# MG 22:0

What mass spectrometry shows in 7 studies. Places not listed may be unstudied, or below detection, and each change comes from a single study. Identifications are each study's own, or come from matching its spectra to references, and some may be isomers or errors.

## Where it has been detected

* hepatocytes (Homo sapiens)  1 study
* sciatic nerve (Mus musculus)  1 study
* cecum (Mus musculus)  1 study
* cecum (Mus musculus with Bacteroides thetaiotaomicron)  1 study
* liver tumor (Mus musculus)  1 study
* cerebral cortex (Mus musculus)  1 study
* feces (Mus musculus)  1 study
* supraspinatus muscle (Rattus norvegicus)  1 study

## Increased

* Bacteroides thetaiotaomicron VPI-5482 cultures grown in minimal medium with lactose; spt deletion vs wild type: 3.8-fold (n=3)